**DDX18 (ATP-dependent RNA helicase), Gallus gallus [A0A8V0ZNU6]**

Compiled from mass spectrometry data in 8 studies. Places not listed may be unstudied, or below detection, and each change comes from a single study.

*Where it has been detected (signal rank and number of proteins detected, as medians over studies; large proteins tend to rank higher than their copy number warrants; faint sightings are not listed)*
* DT40 cells  no. 700 of 5100 (2 studies, 570 to 820)
* bursa of Fabricius (Gallus gallus with Reticuloendotheliosis virus)  no. 760 of 5600 (1 study)
* chondrogenic micromass culture  no. 1300 of 5900 (1 study)
* midbrain  no. 1400 of 5800 (1 study)
* liver  no. 2100 of 5300 (1 study)
* embryonic fibroblasts  no. 1500 of 2300 (1 study)

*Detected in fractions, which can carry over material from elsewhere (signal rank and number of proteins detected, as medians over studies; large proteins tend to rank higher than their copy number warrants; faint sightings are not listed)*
* cultured cells, chromosome scaffold  no. 26 of 300 (1 study)
* DT40 cells, chromatin  no. 310 of 4200 (1 study)

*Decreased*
* day 15 vs day 1 of chondrogenic culture, in chondrogenic micromass cultures from chicken embryonic limb bud chondroprogenitor cells: 1.7x (n=3)
* day 6 vs day 1 of chondrogenic culture, in chondrogenic micromass cultures from chicken embryonic limb bud chondroprogenitor cells: 2x (n=3)